## FDX1 – Adrenodoxin, mitochondrial, Sus scrofa

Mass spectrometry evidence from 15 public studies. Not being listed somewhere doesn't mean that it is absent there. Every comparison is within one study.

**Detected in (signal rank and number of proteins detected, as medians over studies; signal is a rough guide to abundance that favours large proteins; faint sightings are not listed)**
liver	no. 750 of 3700 (2 studies, 720 to 780)
sperm	no. 610 of 1700 (1 study)
liver	no. 820 of 1500 (1 study)
sperm	no. 890 of 1800 (1 study)
pancreas	no. 1900 of 6500 (2 studies, 1600 to 2200)
heart	no. 930 of 1400 (1 study)
pancreatic ductal organoids	no. 2300 of 8300 (1 study)
kidney	no. 1500 of 3300 (1 study)
anterior pituitary cells	no. 2300 of 6400 (1 study)
WSL cells	no. 1800 of 3300 (2 studies, 1700 to 1900)
ileum	no. 1800 of 3300 (1 study)
endometrium	no. 3400 of 5100 (1 study)